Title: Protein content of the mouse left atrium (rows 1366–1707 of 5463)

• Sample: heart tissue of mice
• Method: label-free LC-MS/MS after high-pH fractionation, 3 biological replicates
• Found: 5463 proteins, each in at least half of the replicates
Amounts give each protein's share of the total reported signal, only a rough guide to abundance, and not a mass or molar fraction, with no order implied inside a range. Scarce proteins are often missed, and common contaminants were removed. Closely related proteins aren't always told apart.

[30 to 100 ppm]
• Aak1, AP2-associated protein kinase 1
• Aamdc, Mth938 domain-containing protein
• Abcc8, ATP-binding cassette, sub-family C (CFTR/MRP), member 8
• Ace, Angiotensin-converting enzyme
• Acly, ATP citrate lyase
• Acot1, Acyl-coenzyme A thioesterase 1
• Acot7, Cytosolic acyl coenzyme A thioester hydrolase
• Acp1, Low molecular weight phosphotyrosine protein phosphatase
• Acsf2, Medium-chain acyl-CoA ligase ACSF2, mitochondrial
• Actr1b, Beta-centractin
• Acy1, aminoacylase 1
• Add3, Gamma-adducin
• Ago2, Protein argonaute-2
• Ahcyl1, S-adenosylhomocysteine hydrolase-like protein 1
• Aimp2, Aminoacyl tRNA synthase complex-interacting multifunctional protein 2
• Ak4, Adenylate kinase 4, mitochondrial
• Akap1, A-kinase anchor protein 1, mitochondrial
• Aldh18a1, Delta-1-pyrroline-5-carboxylate synthase
• Aldh3a2, Aldehyde dehydrogenase family 3 member A2
• Ambp, Protein AMBP
• Ank2, Ankyrin-2
• Ap2b1, AP-2 complex subunit beta
• Ap3b1, AP-3 complex subunit beta-1
• Api5, Apoptosis inhibitor 5
• Apoc3, apolipoprotein C-III
• Appl1, DCC-interacting protein 13-alpha
• Arfgap1, ADP-ribosylation factor GTPase-activating protein 1
• Arfgap2, ADP-ribosylation factor GTPase-activating protein 2
• Armc1, Armadillo repeat-containing protein 1
• Armc6, Armadillo repeat-containing protein 6
• Arpc3, Actin-related protein 2/3 complex subunit 3
• Arpc5, Actin-related protein 2/3 complex subunit 5
• Arpc5l, Actin-related protein 2/3 complex subunit 5-like protein
• Atp2b4, Plasma membrane calcium-transporting ATPase 4
• Azgp1, Zinc-alpha-2-glycoprotein
• Bag2, BAG family molecular chaperone regulator 2
• Bckdk, Branched-chain alpha-ketoacid dehydrogenase kinase
• Bicd2, Protein bicaudal D homolog 2
• C6, Complement component C6
• Ca3, Carbonic anhydrase 3
• Cab39, Calcium-binding protein 39
• Cacna2d1, Voltage-dependent calcium channel subunit alpha-2/delta-1
• Cacybp, Calcyclin-binding protein
• Camk1, Calcium/calmodulin-dependent protein kinase type 1
• Camk2g, Calcium/calmodulin-dependent protein kinase type II subunit gamma
• Caprin1, Caprin-1
• Carhsp1, Calcium-regulated heat stable protein 1
• Cars2, cysteinyl-tRNA synthetase 2 (mitochondrial)(putative)
• Ccdc25, Coiled-coil domain-containing protein 25
• Ccdc47, PAT complex subunit CCDC47
• Cd151, CD151 antigen
• Cdc42bpb, Serine/threonine-protein kinase MRCK beta
• Cdv3, Protein CDV3
• Chchd10, coiled-coil-helix-coiled-coil-helix domain containing 10
• Cisd2, CDGSH iron-sulfur domain-containing protein 2
• Cisd3, CDGSH iron-sulfur domain-containing protein 3, mitochondrial
• Clpp, ATP-dependent Clp protease proteolytic subunit, mitochondrial
• Clta, clathrin, light polypeptide (Lca)
• Cmc2, COX assembly mitochondrial protein 2 homolog
• Coa3, Cytochrome c oxidase assembly factor 3 homolog, mitochondrial
• Col15a1, Collagen alpha-1(XV) chain
• Cops3, COP9 signalosome complex subunit 3
• Cops5, COP9 signalosome complex subunit 5
• Cops7a, COP9 signalosome complex subunit 7a
• Cox20, Cytochrome c oxidase assembly protein COX20, mitochondrial
• Cox6a1, Cytochrome c oxidase subunit 6A1, mitochondrial
• Cpn2, Carboxypeptidase N subunit 2
• Cpsf6, Cleavage and polyadenylation specificity factor subunit 6
• Cpt1a, Carnitine O-palmitoyltransferase 1, liver isoform
• Crk, Adapter molecule crk
• Cspg4, Chondroitin sulfate proteoglycan 4
• Csrp2, Cysteine and glycine-rich protein 2
• Cstf2t, Cleavage stimulation factor subunit 2 tau variant
• Cul3, Cullin-3
• Cul4a, Cullin-4A
• Cyb5b, Cytochrome b5 type B
• Dab2, disabled 2, mitogen-responsive phosphoprotein
• Dcun1d2, DCN1-like protein 2
• Ddx6, Probable ATP-dependent RNA helicase DDX6
• Denr, Density-regulated protein
• Dhdh, Trans-1,2-dihydrobenzene-1,2-diol dehydrogenase
• Dhodh, dihydroorotate dehydrogenase
• Dhrs1, Dehydrogenase/reductase SDR family member 1
• Dhx15, ATP-dependent RNA helicase DHX15
• Dhx9, DEAH (Asp-Glu-Ala-His) box polypeptide 9
• Dkk3, Dickkopf-related protein 3
• Dnajc3, DnaJ homolog subfamily C member 3
• Dpep1, Dipeptidase 1
• Dynlrb1, Dynein light chain roadblock-type 1
• Eif2a, Eukaryotic translation initiation factor 2A
• Eif3d, Eukaryotic translation initiation factor 3 subunit D
• Eif3f, Eukaryotic translation initiation factor 3 subunit F
• Eif3l, Eukaryotic translation initiation factor 3 subunit L
• Eif3m, Eukaryotic translation initiation factor 3 subunit M
• Eif4e, Eukaryotic translation initiation factor 4E
• Elavl1, ELAV-like protein 1
• Eno2, Gamma-enolase
• Eps15l1, Epidermal growth factor receptor substrate 15-like 1
• F10, Coagulation factor X
• Fadd, FAS-associated death domain protein
• Fam114a1, Protein Noxp20
• FAM120A, Constitutive coactivator of PPAR-gamma-like protein 1
• Fblim1, Filamin-binding LIM protein 1
• Fermt3, Fermitin family homolog 3
• Fkbp8, Peptidyl-prolyl cis-trans isomerase FKBP8
• Fmo2, Dimethylaniline monooxygenase [N-oxide-forming] 2
• Fus, RNA-binding protein FUS
• Galk1, Galactokinase
• Gbp2, Guanylate-binding protein 2
• Gcc2, GRIP and coiled-coil domain-containing protein 2
• Gclm, Glutamate--cysteine ligase regulatory subunit
• Gcn1, Stalled ribosome sensor GCN1
• Ggct, Gamma-glutamylcyclotransferase
• Gimap4, GTPase IMAP family member 4
• Glul, Glutamine synthetase
• Gm27029, predicted gene, 27029
• Gmfb, Glia maturation factor beta
• Gmppb, Mannose-1-phosphate guanylyltransferase catalytic subunit beta
• Gna11, Guanine nucleotide-binding protein subunit alpha-11
• Golga2, Golgin subfamily A member 2
• Golga5, Golgin subfamily A member 5
• Gphn, gephyrin
• Gpld1, glycosylphosphatidylinositol specific phospholipase D1
• Gsk3b, Glycogen synthase kinase-3 beta
• Gsr, Glutathione reductase, mitochondrial
• Gss, Glutathione synthetase
• Gsta3, Glutathione S-transferase A3
• Gvin1, Interferon-induced very large GTPase 1
• Hhatl, Protein-cysteine N-palmitoyltransferase HHAT-like protein
• Hip1, Huntingtin-interacting protein 1
• Hmgn5, High mobility group nucleosome-binding domain-containing protein 5
• Hmox2, Heme oxygenase 2
• Hnrnpul1, Heterogeneous nuclear ribonucleoprotein U-like protein 1
• Homer1, Homer protein homolog 1
• Hook3, Protein Hook homolog 3
• Hspb8, Heat shock protein beta-8
• Htra2, Serine protease HTRA2, mitochondrial
• Iba57, Iron-sulfur cluster assembly factor IBA57, mitochondrial
• Ifit1, Antiviral innate immune response effector IFIT1
• Ighg2c, immunoglobulin heavy constant gamma 2C
• Ilf3, Interleukin enhancer-binding factor 3
• Impdh2, Inosine-5'-monophosphate dehydrogenase 2
• Inmt, Indolethylamine N-methyltransferase
• Inppl1, Phosphatidylinositol 3,4,5-trisphosphate 5-phosphatase 2
• Iscu, Iron-sulfur cluster assembly enzyme ISCU
• Isoc2a, Isochorismatase domain-containing protein 2A
• Itsn1, Intersectin-1
• Kank2, KN motif and ankyrin repeat domain-containing protein 2
• Klc1, kinesin light chain 1
• Lamp2, Lysosome-associated membrane glycoprotein 2
• Lcp1, Plastin-2
• Lin7c, Protein lin-7 homolog C
• Lman2, Vesicular integral-membrane protein VIP36
• Lmo7, LIM domain only 7
• Lrrc47, leucine rich repeat containing 47
• Lrrc59, Leucine-rich repeat-containing protein 59
• Lrrn4, Leucine-rich repeat neuronal protein 4
• M6pr, Cation-dependent mannose-6-phosphate receptor
• Map2k1, Dual specificity mitogen-activated protein kinase kinase 1
• Map2k4, Dual specificity mitogen-activated protein kinase kinase 4
• Map3k20, Mitogen-activated protein kinase kinase kinase 20
• Mapk1, Mitogen-activated protein kinase 1
• Mavs, Mitochondrial antiviral-signaling protein
• Mbnl1, muscleblind-like 1 (Drosophila)
• Mdp1, Magnesium-dependent phosphatase 1
• Mgll, Monoglyceride lipase
• Mix23, Protein MIX23
• Mlec, Malectin
• Mmaa, Methylmalonic aciduria type A homolog, mitochondrial
• Mpst, 3-mercaptopyruvate sulfurtransferase
• Mrc1, Macrophage mannose receptor 1
• Mri1, Methylthioribose-1-phosphate isomerase
• Mrpl11, Large ribosomal subunit protein uL11m
• Mrpl28, Large ribosomal subunit protein bL28m
• Mrpl3, Large ribosomal subunit protein uL3m
• Mrpl39, Large ribosomal subunit protein mL39
• Mrpl41, Large ribosomal subunit protein mL41
• Mrpl45, Large ribosomal subunit protein mL45
• Mrpl46, Large ribosomal subunit protein mL46
• Mrpl9, Large ribosomal subunit protein bL9m
• Mrps22, Small ribosomal subunit protein mS22
• Mrps30, Large ribosomal subunit protein mL65
• Mrps31, Small ribosomal subunit protein mS31
• Mrps34, Small ribosomal subunit protein mS34
• Mrps35, mitochondrial ribosomal protein S35
• Mrps5, Small ribosomal subunit protein uS5m
• Mrps9, Small ribosomal subunit protein uS9m
• Mrrf, Ribosome-recycling factor, mitochondrial
• Mtfp1, Mitochondrial fission process protein 1
• Mtfr1l, Mitochondrial fission regulator 1-like
• Mtpn, Myotrophin
• Mtus2, Microtubule-associated tumor suppressor candidate 2 homolog
• Mup10, major urinary protein 10
• Mylk, myosin, light polypeptide kinase
• Nadk2, NAD kinase 2, mitochondrial
• Nae1, NEDD8-activating enzyme E1 regulatory subunit
• Nans, N-acetylneuraminate-9-phosphate synthase
• Nars, asparaginyl-tRNA synthetase
• Ndnf, Protein NDNF
• Ndufa1, NADH dehydrogenase [ubiquinone] 1 alpha subcomplex subunit 1
• Ndufa3, NADH dehydrogenase [ubiquinone] 1 alpha subcomplex subunit 3
• Ndufaf1, NADH dehydrogenase (ubiquinone) 1 alpha subcomplex, assembly factor 1
• Ndufaf2, NADH dehydrogenase [ubiquinone] 1 alpha subcomplex assembly factor 2
• Ndufaf4, NADH dehydrogenase [ubiquinone] 1 alpha subcomplex assembly factor 4
• Ndufb2, NADH dehydrogenase [ubiquinone] 1 beta subcomplex subunit 2, mitochondrial
• Nfu1, NFU1 iron-sulfur cluster scaffold homolog (S. cerevisiae)
• Nit1, Deaminated glutathione amidase
• Nol3, Nucleolar protein 3
• Nt5c2, 5-nucleotidase, cytosolic II
• Nudt4, Diphosphoinositol polyphosphate phosphohydrolase 2
• Ogdhl, oxoglutarate dehydrogenase-like
• Opa3, Optic atrophy 3 protein homolog
• P4ha1, Prolyl 4-hydroxylase subunit alpha-1
• Pabpc1, Polyadenylate-binding protein 1
• Pals2, Protein PALS2
• Pank4, 4'-phosphopantetheine phosphatase
• Parvb, Beta-parvin
• Pbxip1, Pre-B-cell leukemia transcription factor-interacting protein 1
• Pcyt1a, Choline-phosphate cytidylyltransferase A
• Pdlim4, PDZ and LIM domain protein 4
• Pex19, Peroxisomal biogenesis factor 19
• Pgm3, Phosphoacetylglucosamine mutase
• Phka1, Phosphorylase b kinase regulatory subunit alpha, skeletal muscle isoform
• Phldb1, Pleckstrin homology-like domain family B member 1
• Pitpna, Phosphatidylinositol transfer protein alpha isoform
• Plcd1, 1-phosphatidylinositol 4,5-bisphosphate phosphodiesterase delta-1
• Plvap, plasmalemma vesicle associated protein
• Plxnb2, Plexin-B2
• Pmm2, Phosphomannomutase 2
• Podxl, Podocalyxin
• Popdc1, Popeye domain-containing protein 1
• Postn, Periostin
• Ppm1a, Protein phosphatase 1A
• Ppm1b, protein phosphatase 1B, magnesium dependent, beta isoform
• Ppp1r1b, Protein phosphatase 1 regulatory subunit 1B
• Ppp2r2a, Serine/threonine-protein phosphatase 2A 55 kDa regulatory subunit B alpha isoform
• Ppp3r1, Calcineurin subunit B type 1
• Prkaa2, 5'-AMP-activated protein kinase catalytic subunit alpha-2
• Prkcsh, Glucosidase 2 subunit beta
• Prmt1, Protein arginine N-methyltransferase 1
• Prob1, proline rich basic protein 1
• Prodh, Proline dehydrogenase 1, mitochondrial
• Psmd8, 26S proteasome non-ATPase regulatory subunit 8
• Ptcd3, Small ribosomal subunit protein mS39
• Ptpa, Serine/threonine-protein phosphatase 2A activator
• Ptrh2, Peptidyl-tRNA hydrolase 2, mitochondrial
• Purb, Transcriptional regulator protein Pur-beta
• Pycr3, Pyrroline-5-carboxylate reductase 3
• QNG1, Queuosine 5'-phosphate N-glycosylase/hydrolase
• Rab12, RAB12, member RAS oncogene family
• Rab18, RAB18, member RAS oncogene family
• Rab3a, Ras-related protein Rab-3A
• Rab5b, Ras-related protein Rab-5B
• Rabggta, Geranylgeranyl transferase type-2 subunit alpha
• Rad23a, RAD23a homolog (S. cerevisiae)
• Rad23b, UV excision repair protein RAD23 homolog B
• Ralb, Ras-related protein Ral-B
• Rbbp7, Histone-binding protein RBBP7
• Rbmxl1, RNA binding motif protein, X-linked-like-1
• Rbpms, RNA-binding protein with multiple splicing
• Rcsd1, CapZ-interacting protein
• Rdh14, Retinol dehydrogenase 14
• Rhot1, Mitochondrial Rho GTPase 1
• Rhot2, Mitochondrial Rho GTPase 2
• Rock1, Rho-associated protein kinase 1
• Rpl3l, Large ribosomal subunit protein uL3-like
• Rufy1, RUN and FYVE domain-containing protein 1
• Ruvbl1, RuvB-like 1
• Ruvbl2, RuvB-like 2
• S100a13, Protein S100-A13
• Samhd1, Deoxynucleoside triphosphate triphosphohydrolase SAMHD1
• Sarnp, SAP domain-containing ribonucleoprotein
• Sbds, Ribosome maturation protein SBDS
• Sbk2, Serine/threonine-protein kinase SBK2
• Scfd1, Sec1 family domain-containing protein 1
• Sco1, Protein SCO1 homolog, mitochondrial
• Scrn2, Secernin-2
• Scrn3, Secernin-3
• Sdr39u1, Epimerase family protein SDR39U1
• Septin8, Septin-8
• Septin9, Septin-9
• Serpina3n, serine (or cysteine) peptidase inhibitor, clade A, member 3N
• Serpind1, Heparin cofactor 2
• Sf1, Splicing factor 1
• Sh3glb1, Endophilin-B1
• Sh3glb2, Endophilin-B2
• Slc25a22, Mitochondrial glutamate carrier 1
• Slc25a31, ADP/ATP translocase 4
• Slc27a1, Long-chain fatty acid transport protein 1
• Smad5/Smad1, Mothers against decapentaplegic homolog 5
• Smarca5, SWI/SNF-related matrix-associated actin-dependent regulator of chromatin subfamily A member 5
• Snap23, synaptosomal-associated protein 23
• Snrpd2, Small nuclear ribonucleoprotein Sm D2
• Snrpd3, Small nuclear ribonucleoprotein Sm D3
• Snx6, Sorting nexin-6
• Spg7, Mitochondrial inner membrane m-AAA protease component paraplegin
• Spryd4, SPRY domain-containing protein 4
• Srp72, signal recognition particle 72
• Srsf1, Serine/arginine-rich splicing factor 1
• Srsf6, Serine/arginine-rich splicing factor 6
• Ssb, Lupus La protein homolog
• Stab1, stabilin 1
• Stoml2, Stomatin-like protein 2, mitochondrial
• Strn3, Striatin-3
• Stx3, Syntaxin-3
• Stx7, syntaxin 7
• Synpo2, synaptopodin 2
• Tagln, Transgelin
• Tango2, Transport and Golgi organization 2 homolog
• Tbca, Tubulin-specific chaperone A
• Tecr, trans-2,3-enoyl-CoA reductase
• Tfdp1, Transcription factor Dp-1
• Tfg, Trk-fused gene
• Thop1, thimet oligopeptidase 1
• Timm8a1, Mitochondrial import inner membrane translocase subunit Tim8 A
• Timm8b, Mitochondrial import inner membrane translocase subunit Tim8 B
• Tmed4, Transmembrane emp24 domain-containing protein 4
• Tmed9, Transmembrane emp24 domain-containing protein 9
• Tmem143, transmembrane protein 143
• Tnks1bp1, 182 kDa tankyrase-1-binding protein
• Tnxb, tenascin XB
• Tollip, Toll-interacting protein
• Tom1l2, TOM1-like protein 2
• Trnt1, CCA tRNA nucleotidyltransferase 1, mitochondrial
• Tubb1, Tubulin beta-1 chain
• Tubb2b, Tubulin beta-2B chain
• Txndc12, Thioredoxin domain-containing protein 12
• Uap1l1, UDP-N-acetylhexosamine pyrophosphorylase-like protein 1
• Uba3, NEDD8-activating enzyme E1 catalytic subunit
• Ubap2l, Ubiquitin-associated protein 2-like
• Ube2d3, Ubiquitin-conjugating enzyme E2 D3
• Ubxn1, UBX domain protein 1
• Uchl1, Ubiquitin carboxyl-terminal hydrolase isozyme L1
• Ufd1, Ubiquitin recognition factor in ER-associated degradation protein 1
• Ugdh, UDP-glucose 6-dehydrogenase
• Usp15, Ubiquitin carboxyl-terminal hydrolase 15
• Usp47, Ubiquitin carboxyl-terminal hydrolase 47
• Usp9x, ubiquitin specific peptidase 9, X chromosome
• Vamp3, Vesicle-associated membrane protein 3
• Vat1, Synaptic vesicle membrane protein VAT-1 homolog
• Vwf, Von Willebrand factor homolog
• Zbtb8os, zinc finger and BTB domain containing 8 opposite strand